FMOGS-OX1 Flavin-containing monooxygenase FMO GS-OX1, Arabidopsis thaliana

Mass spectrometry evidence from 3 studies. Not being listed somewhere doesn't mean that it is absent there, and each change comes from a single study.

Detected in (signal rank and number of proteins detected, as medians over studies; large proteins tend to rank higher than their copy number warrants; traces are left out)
• whole plant	rank 3300 of 4900 (3 studies, 1900 to 6400)

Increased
• nitrogen starvation vs control with nitrogen, in Arabidopsis thaliana Col-0 plants: 1.5× (n=4)

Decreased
• carbon starvation vs control with carbon, in Arabidopsis thaliana Col-0 plants: 2.9× (n=4)
• carbon starvation vs control with carbon, in atg5 knockout, in Arabidopsis thaliana plants: 1.6× (n=4)
• carbon starvation vs control with carbon, in atg7 knockout, in Arabidopsis thaliana plants: 2.1× (n=4)
• carbon starvation vs control with carbon, in atg8 nine-gene mutant, in Arabidopsis thaliana plants: 1.9× (n=4)